# EZR, FERM domain-containing protein in Felis catus

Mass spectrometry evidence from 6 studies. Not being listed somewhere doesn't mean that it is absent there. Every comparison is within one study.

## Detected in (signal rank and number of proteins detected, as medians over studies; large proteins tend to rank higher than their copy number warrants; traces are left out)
renal cortex: no. 69 of 2600 (1 study)
renal medulla: no. 100 of 2400 (1 study)
oocytes: no. 180 of 3200 (1 study)
blood serum: no. 850 of 1600 (1 study)
brain: no. 850 of 1300 (1 study)
connective tissue: no. 1300 of 1800 (1 study)

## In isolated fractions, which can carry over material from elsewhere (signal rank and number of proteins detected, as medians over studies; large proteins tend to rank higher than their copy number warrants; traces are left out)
kidney, amyloid fibril extract: no. 68 of 390 (1 study)